Title: Polymerase/histidinol phosphatase N-terminal domain-containing protein (SCO5161) in Streptomyces coelicolor [Q9FBJ7]

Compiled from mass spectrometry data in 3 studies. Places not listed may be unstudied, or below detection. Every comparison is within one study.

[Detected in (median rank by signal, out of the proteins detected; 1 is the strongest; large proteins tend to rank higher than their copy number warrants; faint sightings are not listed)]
cultured cells [no. 1100 of 2000 (2 studies, 950 to 1300)]

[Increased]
atrA overexpression vs empty vector, both in scbA deletion strain, 27 h — Streptomyces coelicolor A3(2) scbA deletion strains grown on solid 79NG medium — 1.7-fold (n=3)

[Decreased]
strain 9H1A vs wild type — Streptomyces coelicolor colonies grown on SFM agar — 1.5-fold (n=3)